**Mid small intestine luminal lipid metabolites in mice after 24 h oral amoxicillin**

C57BL/6 mice received amoxicillin or vehicle in their drinking water for 24 hours, and luminal contents of the mid small intestine were then analysed. Amoxicillin is a beta-lactam antibiotic that sharply lowers bacterial load in the small intestine. This analysis covers lipids and other hydrophobic metabolites.

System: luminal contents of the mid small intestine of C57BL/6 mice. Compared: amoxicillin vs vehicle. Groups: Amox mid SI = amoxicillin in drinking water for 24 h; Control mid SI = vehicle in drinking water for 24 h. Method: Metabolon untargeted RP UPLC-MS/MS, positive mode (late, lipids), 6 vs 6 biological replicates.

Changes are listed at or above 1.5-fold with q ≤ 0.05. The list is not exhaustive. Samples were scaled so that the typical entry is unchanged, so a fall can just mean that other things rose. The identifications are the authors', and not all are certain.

Of 219 compounds tested, 1 was higher and none lower in “Amox mid SI” than in “Control mid SI”.

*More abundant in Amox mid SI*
metabolite	fold_change	same_direction_in	q
D-Urobilin	5.3x	6/6	0.008

D-urobilin is a bile-pigment product: gut bacteria reduce bilirubin to urobilinogens, which then oxidise to urobilins. Urobilin is normally far more abundant in the cecum and colon than in the mid small intestine.